# Lactoperoxidase (A0A8D0TYJ4), Sus scrofa

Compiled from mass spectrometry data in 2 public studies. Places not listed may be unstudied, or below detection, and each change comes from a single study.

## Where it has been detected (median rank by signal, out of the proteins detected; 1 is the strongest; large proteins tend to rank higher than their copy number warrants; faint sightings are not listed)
  feces (microbial community with Sus scrofa domesticus) — no. 37 of 160 (1 study)
  small intestine submucosa — no. 160 of 1300 (1 study)
  vocal fold — no. 760 of 1600 (1 study)